# rsm23 – Small ribosomal subunit protein mS29, Neurospora crassa

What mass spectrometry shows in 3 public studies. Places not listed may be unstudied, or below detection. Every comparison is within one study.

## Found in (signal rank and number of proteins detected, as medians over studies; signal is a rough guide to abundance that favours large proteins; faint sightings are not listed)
* cultured cells | #820 of 3200 (2 studies, 460 to 1200)
* mycelium | #1200 of 3600 (1 study)
* conidia | #1300 of 3600 (1 study)